== NDUFB11, NADH dehydrogenase [ubiquinone] 1 beta subcomplex subunit 11, mitochondrial in Bos taurus ==

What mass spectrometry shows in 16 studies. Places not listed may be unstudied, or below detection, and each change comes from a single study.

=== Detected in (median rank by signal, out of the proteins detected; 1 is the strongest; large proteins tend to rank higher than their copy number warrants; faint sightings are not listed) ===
- sperm  #410 of 1700 (3 studies, 290 to 600)
- myoblasts  #1100 of 4800 (1 study)
- cumulus cells  #770 of 2100 (1 study)
- granulosa cells  #1300 of 4100 (1 study)
- kidney  #1600 of 5200 (1 study)
- blastocyst  #1300 of 2300 (1 study)
- endometrial epithelial cells  #1200 of 1700 (1 study)
- rumen epithelium  #1600 of 3000 (1 study)
- arcuate nucleus  #2000 of 4300 (1 study)
- testis  #2100 of 4400 (1 study)
- MDBK cells (Bos taurus with Caprine alphaherpesvirus 1)  #1800 of 3100 (1 study)
- MDBK cells  #1900 of 3100 (1 study)
- anterior pituitary  #2600 of 3800 (1 study)

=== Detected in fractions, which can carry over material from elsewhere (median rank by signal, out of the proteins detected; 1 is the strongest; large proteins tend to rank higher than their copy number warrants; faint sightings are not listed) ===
- heart, mitochondria  #100 of 3500 (1 study)
- rod outer segments, membranes  #510 of 2900 (1 study)